Danio rerio bfb Complement component bfb [Q6DHC4]

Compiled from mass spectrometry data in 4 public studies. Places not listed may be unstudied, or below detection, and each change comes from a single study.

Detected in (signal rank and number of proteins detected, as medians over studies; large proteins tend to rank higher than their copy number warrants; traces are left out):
- atrium [rank 1400 of 5300 (1 study)]
- sperm [rank 1600 of 4700 (1 study)]
- ventricle [rank 1700 of 5000 (1 study)]
- eye [rank 1400 of 2700 (1 study)]
- liver [rank 3500 of 5200 (1 study)]

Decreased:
- bbs1 knockout vs wild type [whole eyes of adult zebrafish]: quantified only in wild type (n=4)